SAOUHSC_00712 (Aldo_ket_red domain-containing protein) in Staphylococcus aureus

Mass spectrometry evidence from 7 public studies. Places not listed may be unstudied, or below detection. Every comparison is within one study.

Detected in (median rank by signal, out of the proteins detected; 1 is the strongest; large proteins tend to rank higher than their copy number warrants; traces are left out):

cultured cells: #490 of 1500 (6 studies, 61 to 770)

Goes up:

ciprofloxacin-resistant vs ciprofloxacin-sensitive strain, both in TSB medium, in ciprofloxacin-resistant Staphylococcus aureus (strain NCTC 8325 background) vs ciprofloxacin-sensitive Staphylococcus aureus (strain NCTC 8325 background): 8.6x (n=3)
3.13 µM I16 vs DMSO, exponential phase, in Staphylococcus aureus NCTC 8325 cultures in exponential growth phase: 1.5x (n=3)

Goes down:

monensin-resistant mutant 2 vs susceptible parent strain, in Staphylococcus aureus USA300 JE2 strains grown in Mueller-Hinton broth: 2.3x (n=2)
monensin-resistant mutant 4 vs susceptible parent strain, in Staphylococcus aureus USA300 JE2 strains grown in Mueller-Hinton broth: 2.1x (n=2)